== Labeo rohita ROHU_033385 – Bridging integrator 2-like protein ==

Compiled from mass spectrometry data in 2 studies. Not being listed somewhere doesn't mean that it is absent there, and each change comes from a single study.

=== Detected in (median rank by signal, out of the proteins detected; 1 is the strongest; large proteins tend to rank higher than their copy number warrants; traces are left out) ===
- kidney; #280 of 820 (1 study)
- kidney (Labeo rohita with Edwardsiella tarda); #400 of 660 (1 study)
- intestine; #870 of 2000 (1 study)